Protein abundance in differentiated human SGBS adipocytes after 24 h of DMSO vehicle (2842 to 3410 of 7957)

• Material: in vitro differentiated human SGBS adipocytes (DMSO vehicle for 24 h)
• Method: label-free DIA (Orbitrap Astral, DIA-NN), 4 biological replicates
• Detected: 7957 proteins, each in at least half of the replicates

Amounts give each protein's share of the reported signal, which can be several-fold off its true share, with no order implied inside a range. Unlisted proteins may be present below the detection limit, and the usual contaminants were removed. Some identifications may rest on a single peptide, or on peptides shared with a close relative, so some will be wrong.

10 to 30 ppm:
• AAK1 – AP2-associated protein kinase 1
• AARS2 – Alanine--tRNA ligase, mitochondrial
• ABHD16A – Phosphatidylserine lipase ABHD16A
• ABHD4 – (Lyso)-N-acylphosphatidylethanolamine lipase
• ABI1 – Abl interactor 1
• ACBD5 – Acyl-CoA-binding domain-containing protein 5
• ACHE – Acetylcholinesterase
• ACOT8 – Acyl-coenzyme A thioesterase 8
• ACOX3 – Peroxisomal acyl-coenzyme A oxidase 3
• ACTL6A – Actin-like protein 6A
• ACTR1B – Beta-centractin
• ADCK5 – Uncharacterized aarF domain-containing protein kinase 5
• ADPRH – ADP-ribosylhydrolase ARH1
• AFDN – Afadin
• ALG1 – Chitobiosyldiphosphodolichol beta-mannosyltransferase
• ALG3 – Dol-P-Man:Man(5)GlcNAc(2)-PP-Dol alpha-1,3-mannosyltransferase
• ALG6 – Dolichyl pyrophosphate Man9GlcNAc2 alpha-1,3-glucosyltransferase
• AMACR – Alpha-methylacyl-CoA racemase
• AMOTL1 – Angiomotin-like protein 1
• AMPH – Amphiphysin
• ANAPC1 – Anaphase-promoting complex subunit 1
• ANKRD17 – Ankyrin repeat domain-containing protein 17
• ANKRD28 – Serine/threonine-protein phosphatase 6 regulatory ankyrin repeat subunit A
• AOC2 – Amine oxidase [copper-containing] 2
• API5 – Apoptosis inhibitor 5
• APIP – Methylthioribulose-1-phosphate dehydratase
• APPBP2 – Amyloid protein-binding protein 2
• APPL1 – DCC-interacting protein 13-alpha
• AQR – RNA helicase aquarius
• ARAP1 – Arf-GAP with Rho-GAP domain, ANK repeat and PH domain-containing protein 1
• ARFGAP3 – ADP-ribosylation factor GTPase-activating protein 3
• ARFGEF2 – Brefeldin A-inhibited guanine nucleotide-exchange protein 2
• ARHGEF18 – Rho guanine nucleotide exchange factor 18
• ARHGEF6 – Rho guanine nucleotide exchange factor 6
• ARHGEF7 – Rho guanine nucleotide exchange factor 7
• ARMC10 – Armadillo repeat-containing protein 10
• ATE1 – Arginyl-tRNA--protein transferase 1
• ATP11B – Phospholipid-transporting ATPase IF
• ATP2B1 – Plasma membrane calcium-transporting ATPase 1
• ATP5MC3 – ATP synthase F(0) complex subunit C3, mitochondrial
• ATP6AP2 – Renin receptor
• ATPAF2 – ATP synthase mitochondrial F1 complex assembly factor 2
• ATXN10 – Ataxin-10
• ATXN2L – Ataxin-2-like protein
• AVEN – Cell death regulator Aven
• B4GALT4 – Beta-1,4-galactosyltransferase 4
• BCAP29 – B-cell receptor-associated protein 29
• BCAR3 – Breast cancer anti-estrogen resistance protein 3
• BCCIP – BRCA2 and CDKN1A-interacting protein
• BCLAF1 – Bcl-2-associated transcription factor 1
• BLTP2 – Bridge-like lipid transfer protein family member 2
• BNIP1 – Vesicle transport protein SEC20
• BUB3 – Mitotic checkpoint protein BUB3
• C1GALT1C1 – C1GALT1-specific chaperone 1
• C1orf198 – Uncharacterized protein C1orf198
• C2CD2 – C2 domain-containing protein 2
• C3 – Complement C3
• C8orf33 – UPF0488 protein C8orf33
• CACNA2D1 – Voltage-dependent calcium channel subunit alpha-2/delta-1
• CALHM5 – Calcium homeostasis modulator protein 5
• CALU – Calumenin
• CAMLG – Guided entry of tail-anchored proteins factor CAMLG
• CAPN7 – Calpain-7
• CAPNS1 – Calpain small subunit 1
• CARM1 – Histone-arginine methyltransferase CARM1
• CARMIL1 – F-actin-uncapping protein LRRC16A
• CCAR1 – Cell division cycle and apoptosis regulator protein 1
• CCDC22 – Coiled-coil domain-containing protein 22
• CCNY – Cyclin-Y
• CDC16 – Cell division cycle protein 16 homolog
• CDK4 – Cyclin-dependent kinase 4
• CDK5RAP1 – Mitochondrial tRNA methylthiotransferase CDK5RAP1
• CELF2 – CUGBP Elav-like family member 2
• CEMIP2 – Cell surface hyaluronidase CEMIP2
• CERT1 – Ceramide transfer protein
• CFD – Complement factor D
• CHCHD1 – Small ribosomal subunit protein mS37
• CHCHD6 – MICOS complex subunit MIC25
• CHD8 – Chromodomain-helicase-DNA-binding protein 8
• CHLSN – Protein cholesin
• CHMP1A – Charged multivesicular body protein 1a
• CHMP2B – Charged multivesicular body protein 2b
• CIAPIN1 – Anamorsin
• CLPTM1L – Lipid scramblase CLPTM1L
• CLYBL – Citramalyl-CoA lyase, mitochondrial
• CMAS – N-acylneuraminate cytidylyltransferase
• CMTM3 – CKLF-like MARVEL transmembrane domain-containing protein 3
• COA6 – Cytochrome c oxidase assembly factor 6 homolog
• COG3 – Conserved oligomeric Golgi complex subunit 3
• COG5 – Conserved oligomeric Golgi complex subunit 5
• COG7 – Conserved oligomeric Golgi complex subunit 7
• COL5A3 – Collagen alpha-3(V) chain
• COL8A1 – Collagen alpha-1(VIII) chain
• COMMD4 – COMM domain-containing protein 4
• COQ5 – 2-methoxy-6-polyprenyl-1,4-benzoquinol methylase, mitochondrial
• COX15 – Heme A synthase COX15
• COX5B – Cytochrome c oxidase subunit 5B, mitochondrial
• COX7A2L – Cytochrome c oxidase subunit 7A2-like, mitochondrial
• COX7C – Cytochrome c oxidase subunit 7C, mitochondrial
• CPPED1 – Serine/threonine-protein phosphatase CPPED1
• CREG1 – Protein CREG1
• CRIP1 – Cysteine-rich protein 1
• CROCC – Rootletin
• CRYL1 – Lambda-crystallin homolog
• CSNK2B – Casein kinase II subunit beta
• CSRP2 – Cysteine and glycine-rich protein 2
• CTH – Cystathionine gamma-lyase
• CTSL – Procathepsin L
• CUL4A – Cullin-4A
• CUL5 – Cullin-5
• CWC27 – Spliceosome-associated protein CWC27 homolog
• CYB5R2 – NADH-cytochrome b5 reductase 2
• CYFIP2 – Cytoplasmic FMR1-interacting protein 2
• DAB2 – Disabled homolog 2
• DCTD – Deoxycytidylate deaminase
• DCTN6 – Dynactin subunit 6
• DDAH1 – N(G),N(G)-dimethylarginine dimethylaminohydrolase 1
• DDR2 – Discoidin domain-containing receptor 2
• DDX28 – Probable ATP-dependent RNA helicase DDX28
• DENND10 – DENN domain-containing protein 10
• DERL2 – Derlin-2
• DHRS1 – Dehydrogenase/reductase SDR family member 1
• DHX36 – ATP-dependent DNA/RNA helicase DHX36
• DHX38 – Pre-mRNA-splicing factor ATP-dependent RNA helicase PRP16
• DIAPH1 – Protein diaphanous homolog 1
• DIP2B – Disco-interacting protein 2 homolog B
• DKC1 – H/ACA ribonucleoprotein complex subunit DKC1
• DMAC2L – ATP synthase subunit s, mitochondrial
• DMTN – Dematin
• DNAJB4 – DnaJ homolog subfamily B member 4
• DNAJC10 – DnaJ homolog subfamily C member 10
• DNAJC8 – DnaJ homolog subfamily C member 8
• DNAJC9 – DnaJ homolog subfamily C member 9
• DOCK1 – Dedicator of cytokinesis protein 1
• DPAGT1 – UDP-N-acetylglucosamine--dolichyl-phosphate N-acetylglucosaminephosphotransferase
• DTD1 – D-aminoacyl-tRNA deacylase 1
• DUT – Deoxyuridine 5'-triphosphate nucleotidohydrolase, mitochondrial
• DVL2 – Segment polarity protein dishevelled homolog DVL-2
• DYNLL2 – Dynein light chain 2, cytoplasmic
• ECE1 – Endothelin-converting enzyme 1
• EDEM2 – ER degradation-enhancing alpha-mannosidase-like protein 2
• EDIL3 – EGF-like repeat and discoidin I-like domain-containing protein 3
• EFHD2 – EF-hand domain-containing protein D2
• EIF1AX – Eukaryotic translation initiation factor 1A, X-chromosomal
• EIF2B4 – Translation initiation factor eIF2B subunit delta
• ELOB – Elongin-B
• ELP1 – Elongator complex protein 1
• ELP6 – Elongator complex protein 6
• EMC8 – ER membrane protein complex subunit 8
• ENOSF1 – Mitochondrial enolase superfamily member 1
• ENY2 – Transcription and mRNA export factor ENY2
• EPB41 – Protein 4.1
• ERCC4 – DNA repair endonuclease XPF
• ERGIC3 – Endoplasmic reticulum-Golgi intermediate compartment protein 3
• ETFRF1 – Electron transfer flavoprotein regulatory factor 1
• ETHE1 – Persulfide dioxygenase ETHE1, mitochondrial
• EXOC6B – Exocyst complex component 6B
• EXOC7 – Exocyst complex component 7
• EXOC8 – Exocyst complex component 8
• F11R – Junctional adhesion molecule A
• FAM234A – Protein FAM234A
• FAR2 – Fatty acyl-CoA reductase 2
• FARP1 – FERM, ARHGEF and pleckstrin domain-containing protein 1
• FAT1 – Protocadherin Fat 1
• FBLN2 – Fibulin-2
• FBN1 – Fibrillin-1
• FCGRT – IgG receptor FcRn large subunit p51
• FEM1B – Protein fem-1 homolog B
• FHIP2A – FHF complex subunit HOOK interacting protein 2A
• FITM2 – Acyl-coenzyme A diphosphatase FITM2
• FMC1 – Protein FMC1 homolog
• FNTB – Protein farnesyltransferase subunit beta
• FOCAD – Focadhesin
• FOXO1 – Forkhead box protein O1
• FPGS – Folylpolyglutamate synthase, mitochondrial
• FUCA2 – Plasma alpha-L-fucosidase
• FXR2 – RNA-binding protein FXR2
• FYN – Tyrosine-protein kinase Fyn
• G0S2 – G0/G1 switch protein 2
• GADD45GIP1 – Large ribosomal subunit protein mL64
• GALK1 – Galactokinase
• GALT – Galactose-1-phosphate uridylyltransferase
• GAR1 – H/ACA ribonucleoprotein complex subunit 1
• GATD1 – Glutamine amidotransferase-like class 1 domain-containing protein 1
• GCC1 – GRIP and coiled-coil domain-containing protein 1
• GDAP2 – Ganglioside-induced differentiation-associated protein 2
• GEMIN5 – Gem-associated protein 5
• GFM2 – Ribosome-releasing factor 2, mitochondrial
• GGA1 – ADP-ribosylation factor-binding protein GGA1
• GGPS1 – Geranylgeranyl pyrophosphate synthase
• GIT2 – ARF GTPase-activating protein GIT2
• GLRX – Glutaredoxin-1
• GNG2 – Guanine nucleotide-binding protein G(I)/G(S)/G(O) subunit gamma-2
• GNPAT – Dihydroxyacetone phosphate acyltransferase
• GOLGA2 – Golgin subfamily A member 2
• GOLGA3 – Golgin subfamily A member 3
• GOPC – Golgi-associated PDZ and coiled-coil motif-containing protein
• GPC6 – Glypican-6
• GPR89A/GPR89B – Golgi pH regulator A
• GTF2A2 – Transcription initiation factor IIA subunit 2
• GTF3C3 – General transcription factor 3C polypeptide 3
• GUSB – Beta-glucuronidase
• H1-10 – Histone H1.10
• H2AC11/H2AC18/H2AC12/… – Histone H2A type 1
• HBS1L – HBS1-like protein
• HCFC1 – Host cell factor 1
• HDAC2 – Histone deacetylase 2
• HDAC7 – Histone deacetylase 7
• HDDC2 – 5'-deoxynucleotidase HDDC2
• HEATR5A – HEAT repeat-containing protein 5A
• HEBP2 – Heme-binding protein 2
• HEPACAM – Hepatic and glial cell adhesion molecule
• HEXIM1 – Protein HEXIM1
• HIKESHI – Protein Hikeshi
• HPS5 – BLOC-2 complex member HPS5
• HSD17B8 – (3R)-3-hydroxyacyl-CoA dehydrogenase
• HSD3B7 – 3 beta-hydroxysteroid dehydrogenase type 7
• HSPA13 – Heat shock 70 kDa protein 13
• HSPBP1 – Hsp70-binding protein 1
• HTRA3 – Serine protease HTRA3
• IAH1 – Isoamyl acetate-hydrolyzing esterase 1 homolog
• ICMT – Protein-S-isoprenylcysteine O-methyltransferase
• IMPDH1 – Inosine-5'-monophosphate dehydrogenase 1
• INPP1 – Inositol polyphosphate 1-phosphatase
• INTS5 – Integrator complex subunit 5
• INTS7 – Integrator complex subunit 7
• IPO11 – Importin-11
• IPO4 – Importin-4
• ISG15 – Ubiquitin-like protein ISG15
• ITGA1 – Integrin alpha-1
• IWS1 – Protein IWS1 homolog
• JMJD7 – Bifunctional peptidase and (3S)-lysyl hydroxylase JMJD7
• JPT2 – Jupiter microtubule associated homolog 2
• KCNB1 – Potassium voltage-gated channel subfamily B member 1
• KCTD21 – BTB/POZ domain-containing protein KCTD21
• KDELR3 – ER lumen protein-retaining receptor 3
• KHDRBS3 – KH domain-containing, RNA-binding, signal transduction-associated protein 3
• KIAA2013 – Uncharacterized protein KIAA2013
• KLB – Beta-klotho
• KLC2 – Kinesin light chain 2
• KLC4 – Kinesin light chain 4
• KLHDC8B – Kelch domain-containing protein 8B
• KLHL18 – Kelch-like protein 18
• KLHL25 – Kelch-like protein 25
• KLHL31 – Kelch-like protein 31
• LARP4B – La-related protein 4B
• LARS2 – Leucine--tRNA ligase, mitochondrial
• LBR – Delta(14)-sterol reductase LBR
• LDLR – Low-density lipoprotein receptor
• LEMD2 – LEM domain-containing protein 2
• LEMD3 – Inner nuclear membrane protein Man1
• LGALS12 – Galectin-12
• LGMN – Legumain
• LIG4 – DNA ligase 4
• LIPG – Endothelial lipase
• LMAN2L – VIP36-like protein
• LMF2 – Lipase maturation factor 2
• LRSAM1 – E3 ubiquitin-protein ligase LRSAM1
• LSG1 – Large subunit GTPase 1 homolog
• LSM2 – U6 snRNA-associated Sm-like protein LSm2
• LUC7L2 – Putative RNA-binding protein Luc7-like 2
• LUC7L3 – Luc7-like protein 3
• LUZP1 – Leucine zipper protein 1
• LYPLA2 – Acyl-protein thioesterase 2
• MAD1L1 – Mitotic spindle assembly checkpoint protein MAD1
• MAGED2 – Melanoma-associated antigen D2
• MAN2A2 – Alpha-mannosidase 2x
• MAN2B2 – Epididymis-specific alpha-mannosidase
• MAN2C1 – Alpha-mannosidase 2C1
• MAP2K3 – Dual specificity mitogen-activated protein kinase kinase 3
• MAP7D3 – MAP7 domain-containing protein 3
• MAPKAP1 – Target of rapamycin complex 2 subunit MAPKAP1
• MARVELD1 – MARVEL domain-containing protein 1
• MAT2B – Methionine adenosyltransferase 2 subunit beta
• MCM3 – DNA replication licensing factor MCM3
• MCM3AP – Germinal-center associated nuclear protein
• MEAK7 – MTOR-associated protein MEAK7
• MELTF – Melanotransferrin
• MFF – Mitochondrial fission factor
• MICAL3 – [F-actin]-monooxygenase MICAL3
• MICU1 – Calcium uptake protein 1, mitochondrial
• MICU2 – Calcium uptake protein 2, mitochondrial
• MIPEP – Mitochondrial intermediate peptidase
• MMAA – Methylmalonic aciduria type A protein, mitochondrial
• MMGT1 – ER membrane protein complex subunit 5
• MMP14 – Matrix metalloproteinase-14
• MMS19 – MMS19 nucleotide excision repair protein homolog
• MOCS1 – Molybdenum cofactor biosynthesis protein 1
• MPI – Mannose-6-phosphate isomerase
• MRAS – Ras-related protein M-Ras
• MRC2 – C-type mannose receptor 2
• MRM3 – rRNA methyltransferase 3, mitochondrial
• MRPL11 – Large ribosomal subunit protein uL11m
• MRPL32 – Large ribosomal subunit protein bL32m
• MRPL40 – Large ribosomal subunit protein mL40
• MRPL51 – Large ribosomal subunit protein mL51
• MRPL52 – Large ribosomal subunit protein mL52
• MRPL53 – Large ribosomal subunit protein mL53
• MRPS18A – Large ribosomal subunit protein mL66
• MRPS26 – Small ribosomal subunit protein mS26
• MRRF – Ribosome-recycling factor, mitochondrial
• MT-CO3 – Cytochrome c oxidase subunit 3
• MT-CYB – Cytochrome b
• MTHFD1L – Monofunctional C1-tetrahydrofolate synthase, mitochondrial
• MTIF2 – Translation initiation factor IF-2, mitochondrial
• MXRA8 – Matrix remodeling-associated protein 8
• MYO18A – Unconventional myosin-XVIIIa
• NAA25 – N-alpha-acetyltransferase 25, NatB auxiliary subunit
• NAE1 – NEDD8-activating enzyme E1 regulatory subunit
• NAGA – Alpha-N-acetylgalactosaminidase
• NAPG – Gamma-soluble NSF attachment protein
• NARS2 – Asparaginyl-tRNA synthetase
• NAV1 – Neuron navigator 1
• NAXD – ATP-dependent (S)-NAD(P)H-hydrate dehydratase
• NAXE – NAD(P)H-hydrate epimerase
• NBEAL1 – Neurobeachin-like protein 1
• NCOR2 – Nuclear receptor corepressor 2
• NDUFAF3 – NADH dehydrogenase [ubiquinone] 1 alpha subcomplex assembly factor 3
• NDUFAF5 – Arginine-hydroxylase NDUFAF5, mitochondrial
• NDUFS6 – NADH dehydrogenase [ubiquinone] iron-sulfur protein 6, mitochondrial
• NEDD4 – E3 ubiquitin-protein ligase NEDD4
• NEDD8 – Ubiquitin-like protein NEDD8
• NHLRC3 – NHL repeat-containing protein 3
• NME2P1 – Putative nucleoside diphosphate kinase
• NMNAT1 – Nicotinamide/nicotinic acid mononucleotide adenylyltransferase 1
• NOMO2 – BOS complex subunit NOMO2
• NOP58 – Nucleolar protein 58
• NOTCH2 – Neurogenic locus notch homolog protein 2
• NRAS – GTPase NRas
• NSFL1C – NSFL1 cofactor p47
• NUDT11 – Diphosphoinositol polyphosphate phosphohydrolase 3-beta
• NUDT4 – Diphosphoinositol polyphosphate phosphohydrolase 2
• NUP188 – Nucleoporin NUP188
• NUP50 – Nuclear pore complex protein Nup50
• OLAH – S-acyl fatty acid synthase thioesterase, medium chain
• OPA3 – Optic atrophy 3 protein
• OSBPL3 – Oxysterol-binding protein-related protein 3
• OSGEP – tRNA N6-adenosine threonylcarbamoyltransferase
• PAAF1 – Proteasomal ATPase-associated factor 1
• PAF1 – RNA polymerase II-associated factor 1 homolog
• PAFAH2 – Platelet-activating factor acetylhydrolase 2, cytoplasmic
• PAK4 – Serine/threonine-protein kinase PAK 4
• PALS2 – Protein PALS2
• PANK3 – Pantothenate kinase 3
• PAPSS1 – Bifunctional 3'-phosphoadenosine 5'-phosphosulfate synthase 1
• PCMT1 – Protein-L-isoaspartate(D-aspartate) O-methyltransferase
• PDCD10 – Programmed cell death protein 10
• PDCD4 – Programmed cell death protein 4
• PDLIM4 – PDZ and LIM domain protein 4
• PDPR – Pyruvate dehydrogenase phosphatase regulatory subunit, mitochondrial
• PDXDC1 – Pyridoxal-dependent decarboxylase domain-containing protein 1
• PEX3 – Peroxisomal biogenesis factor 3
• PFKFB1 – 6-phosphofructo-2-kinase/fructose-2,6-bisphosphatase 1
• PHKA2 – Phosphorylase b kinase regulatory subunit alpha, liver isoform
• PHLDA3 – Pleckstrin homology-like domain family A member 3
• PHYH – Phytanoyl-CoA dioxygenase, peroxisomal
• PIK3C3 – Phosphatidylinositol 3-kinase catalytic subunit type 3
• PIP4K2A – Phosphatidylinositol 5-phosphate 4-kinase type-2 alpha
• PIP4K2B – Phosphatidylinositol 5-phosphate 4-kinase type-2 beta
• PITPNM1 – Membrane-associated phosphatidylinositol transfer protein 1
• PKLR – Pyruvate kinase PKLR
• PLA2G15 – Lysosomal phospholipase A and acyltransferase
• PLCB3 – 1-phosphatidylinositol 4,5-bisphosphate phosphodiesterase beta-3
• PLCD4 – 1-phosphatidylinositol 4,5-bisphosphate phosphodiesterase delta-4
• PLPP1 – Phospholipid phosphatase 1
• PLXNB2 – Plexin-B2
• POFUT2 – GDP-fucose protein O-fucosyltransferase 2
• POGLUT1 – Protein O-glucosyltransferase 1
• POLR2B – DNA-directed RNA polymerase II subunit RPB2
• POLR2E – DNA-directed RNA polymerases I, II, and III subunit RPABC1
• PPIG – Peptidyl-prolyl cis-trans isomerase G
• PPP1CC – Serine/threonine-protein phosphatase PP1-gamma catalytic subunit
• PPP2R2D – Serine/threonine-protein phosphatase 2A 55 kDa regulatory subunit B delta isoform
• PPP2R5E – Serine/threonine-protein phosphatase 2A 56 kDa regulatory subunit epsilon isoform
• PPP6R2 – Serine/threonine-protein phosphatase 6 regulatory subunit 2
• PPT1 – Palmitoyl-protein thioesterase 1
• PREPL – Prolyl endopeptidase-like
• PRKAB1 – 5'-AMP-activated protein kinase subunit beta-1
• PRKCD – Protein kinase C delta type
• PRPF40A – Pre-mRNA-processing factor 40 homolog A
• PRPF8 – Pre-mRNA-processing-splicing factor 8
• PRUNE2 – Protein prune homolog 2
• PSMG3 – Proteasome assembly chaperone 3
• PSPC1 – Paraspeckle component 1
• PTER – N-acetyltaurine hydrolase
• PTGES – Prostaglandin E synthase
• PTGR3 – Prostaglandin reductase 3
• PTK7 – Inactive tyrosine-protein kinase 7
• PTPN23 – Tyrosine-protein phosphatase non-receptor type 23
• PTX3 – Pentraxin-related protein PTX3
• PYM1 – Partner of Y14 and mago
• RAB22A – Ras-related protein Rab-22A
• RAB30 – Ras-related protein Rab-30
• RABGAP1 – Rab GTPase-activating protein 1
• RABGGTB – Geranylgeranyl transferase type-2 subunit beta
• RABL3 – Rab-like protein 3
• RABL6 – Rab-like protein 6
• RAF1 – RAF proto-oncogene serine/threonine-protein kinase
• RALGAPA2 – Ral GTPase-activating protein subunit alpha-2
• RAP2B – Ras-related protein Rap-2b
• RASA1 – Ras GTPase-activating protein 1
• RB1CC1 – RB1-inducible coiled-coil protein 1
• RBMX – RNA-binding motif protein, X chromosome
• RCC1L – RCC1-like G exchanging factor-like protein
• RDH14 – Retinol dehydrogenase 14
• RECQL – ATP-dependent DNA helicase Q1
• RELCH – RAB11-binding protein RELCH
• RIC8A – Chaperone Ric-8A
• RINT1 – RAD50-interacting protein 1
• RIOK2 – Serine/threonine-protein kinase RIO2
• RMDN2 – Regulator of microtubule dynamics protein 2
• ROCK2 – Rho-associated protein kinase 2
• RPAP3 – RNA polymerase II-associated protein 3
• RPL36AL – Ribosomal protein eL42-like
• RPL39/RPL39P5 – Large ribosomal subunit protein eL39
• RPP25L – Ribonuclease P protein subunit p25-like protein
• RPRD1A – Regulation of nuclear pre-mRNA domain-containing protein 1A
• RPRD1B – Regulation of nuclear pre-mRNA domain-containing protein 1B
• RPS4Y1 – Small ribosomal subunit protein eS4, Y isoform 1
• RPS6KB1 – Ribosomal protein S6 kinase beta-1
• RRM1 – Ribonucleoside-diphosphate reductase large subunit
• RTN4IP1 – NAD(P)H oxidoreductase RTN4IP1, mitochondrial
• RUFY2 – RUN and FYVE domain-containing protein 2
• SCPEP1 – Retinoid-inducible serine carboxypeptidase
• SCRN1 – Secernin-1
• SCYL1 – N-terminal kinase-like protein
• SDF4 – 45 kDa calcium-binding protein
• SDR39U1 – Epimerase family protein SDR39U1
• SDSL – Serine dehydratase-like
• SEC24A – Protein transport protein Sec24A
• SEC24B – Protein transport protein Sec24B
• SEC61G – Protein transport protein Sec61 subunit gamma
• SEPSECS – O-phosphoseryl-tRNA(Sec) selenium transferase
• SERPINB9 – Serpin B9
• SF1 – Splicing factor 1
• SF3B6 – Splicing factor 3B subunit 6
• SFXN5 – Sideroflexin-5
• SGCD – Delta-sarcoglycan
• SHC1 – SHC-transforming protein 1
• SIRT5 – NAD-dependent protein deacylase sirtuin-5, mitochondrial
• SKIC8 – Superkiller complex protein 8
• SLC30A7 – Zinc transporter 7
• SLC31A1 – High affinity copper uptake protein 1
• SLC35A4 – SLC35A4 upstream open reading frame protein
• SLC35B2 – Adenosine 3'-phospho 5'-phosphosulfate transporter 1
• SLC38A2 – Sodium-coupled neutral amino acid symporter 2
• SMC3 – Structural maintenance of chromosomes protein 3
• SMG1 – Serine/threonine-protein kinase SMG1
• SMPD1 – Sphingomyelin phosphodiesterase
• SMYD3 – Histone-lysine N-methyltransferase SMYD3
• SNAP23 – Synaptosomal-associated protein 23
• SNAPIN – SNARE-associated protein Snapin
• SNCG – Gamma-synuclein
• SNF8 – Vacuolar-sorting protein SNF8
• SNW1 – SNW domain-containing protein 1
• SNX14 – Sorting nexin-14
• SNX17 – Sorting nexin-17
• SNX33 – Sorting nexin-33
• SNX8 – Sorting nexin-8
• SOAT1 – Sterol O-acyltransferase 1
• SON – Protein SON
• SPTLC1 – Serine palmitoyltransferase 1
• SRA1 – Steroid receptor RNA activator 1
• SRRM1 – Serine/arginine repetitive matrix protein 1
• SRSF11 – Serine/arginine-rich splicing factor 11
• SRSF9 – Serine/arginine-rich splicing factor 9
• STAM2 – Signal transducing adapter molecule 2
• STARD13 – StAR-related lipid transfer protein 13
• STAT5B – Signal transducer and activator of transcription 5B
• STAT6 – Signal transducer and activator of transcription 6
• STMN1 – Stathmin
• STS – Steryl-sulfatase
• STX18 – Syntaxin-18
• STX4 – Syntaxin-4
• STX5 – Syntaxin-5
• STX8 – Syntaxin-8
• STXBP3 – Syntaxin-binding protein 3
• SUMF2 – Inactive C-alpha-formylglycine-generating enzyme 2
• SUPV3L1 – ATP-dependent RNA helicase SUPV3L1, mitochondrial
• SV2A – Synaptic vesicle glycoprotein 2A
• SWAP70 – Switch-associated protein 70
• SYVN1 – E3 ubiquitin-protein ligase synoviolin
• TAP1 – Antigen peptide transporter 1
• TATDN1 – Deoxyribonuclease TATDN1
• TBC1D13 – TBC1 domain family member 13
• TBC1D24 – TBC1 domain family member 24
• TBCB – Tubulin-folding cofactor B
• TCERG1 – Transcription elongation regulator 1
• TCIRG1 – V-type proton ATPase 116 kDa subunit a 3
• TEP1 – Telomerase protein component 1
• TEX264 – Testis-expressed protein 264
• TGFB1I1 – Transforming growth factor beta-1-induced transcript 1 protein
• THOC1 – THO complex subunit 1
• TIMM10 – Mitochondrial import inner membrane translocase subunit Tim10
• TMBIM6 – Bax inhibitor 1
• TMED3 – Transmembrane emp24 domain-containing protein 3
• TMEM143 – Transmembrane protein 143
• TMEM165 – Putative divalent cation/proton antiporter TMEM165
• TMPO – Lamina-associated polypeptide 2, isoforms beta/gamma
• TMUB2 – Transmembrane and ubiquitin-like domain-containing protein 2
• TNFAIP2 – Tumor necrosis factor alpha-induced protein 2
• TNPO2 – Transportin-2
• TOP1 – DNA topoisomerase 1
• TPRKB – EKC/KEOPS complex subunit TPRKB
• TPST2 – Protein-tyrosine sulfotransferase 2
• TRAPPC5 – Trafficking protein particle complex subunit 5
• TRIM26 – Tripartite motif-containing protein 26
• TRIM5 – Tripartite motif-containing protein 5
• TRIOBP – TRIO and F-actin-binding protein
• TRIP11 – Thyroid receptor-interacting protein 11
• TRIP12 – E3 ubiquitin-protein ligase TRIP12
• TRMT1 – tRNA (guanine(26)-N(2))-dimethyltransferase
• TRUB2 – Pseudouridylate synthase TRUB2, mitochondrial
• TSC2 – Tuberin
• TSEN34 – tRNA-splicing endonuclease subunit Sen34
• TSG101 – Tumor susceptibility gene 101 protein
• TSPAN6 – Tetraspanin-6
• TTC9C – Tetratricopeptide repeat protein 9C
• TUBGCP3 – Gamma-tubulin complex component 3
• TUBGCP6 – Gamma-tubulin complex component 6
• TXN – Thioredoxin
• TXNDC9 – Thioredoxin domain-containing protein 9
• TXNIP – Thioredoxin-interacting protein
• UBE2H – Ubiquitin-conjugating enzyme E2 H
• UBE2J1 – Ubiquitin-conjugating enzyme E2 J1
• UBE2R2 – Ubiquitin-conjugating enzyme E2 R2
• UBE2Z – Ubiquitin-conjugating enzyme E2 Z
• UBFD1 – Ubiquitin domain-containing protein UBFD1
• UBL4A – Ubiquitin-like protein 4A
• UBL5 – Ubiquitin-like protein 5
• UBLCP1 – Ubiquitin-like domain-containing CTD phosphatase 1
• UBR2 – E3 ubiquitin-protein ligase UBR2
• UBR5 – E3 ubiquitin-protein ligase UBR5
• UBXN4 – UBX domain-containing protein 4
• UNC45A – Protein unc-45 homolog A
• UNC5B – Netrin receptor UNC5B
• UNG – Uracil-DNA glycosylase
• USE1 – Vesicle transport protein USE1
• USP33 – Ubiquitin carboxyl-terminal hydrolase 33
• USP4 – Ubiquitin carboxyl-terminal hydrolase 4
• UVRAG – UV radiation resistance-associated gene protein
• VAC14 – Protein VAC14 homolog
• VAMP2 – Vesicle-associated membrane protein 2
• VAMP5 – Vesicle-associated membrane protein 5
• VCAN – Versican core protein
• VCPIP1 – Deubiquitinating protein VCPIP1
• VPS13A – Intermembrane lipid transfer protein VPS13A
• VPS33A – Vacuolar protein sorting-associated protein 33A
• VPS35L – VPS35 endosomal protein-sorting factor-like
• VPS36 – Vacuolar protein-sorting-associated protein 36
• VPS39 – Vam6/Vps39-like protein
• WARS2 – Tryptophan--tRNA ligase, mitochondrial
• WASF3 – Actin-binding protein WASF3
• WASH6P – WAS protein family homolog 6
• WDR18 – WD repeat-containing protein 18
• WDR26 – WD repeat-containing protein 26
• YES1 – Tyrosine-protein kinase Yes
• YIF1A – Protein YIF1A
• YIF1B – Protein YIF1B
• YIPF3 – Protein YIPF3
• YIPF4 – Protein YIPF4
• YIPF5 – Protein YIPF5
• ZC3H14 – Zinc finger CCCH domain-containing protein 14
• ZC3H18 – Zinc finger CCCH domain-containing protein 18
• ZC3H7B – Zinc finger CCCH domain-containing protein 7B
• ZFYVE9 – Zinc finger FYVE domain-containing protein 9
• ZNF622 – Cytoplasmic 60S subunit biogenesis factor ZNF622
• ZNG1B – Zinc-regulated GTPase metalloprotein activator 1B
• ZW10 – Centromere/kinetochore protein zw10 homolog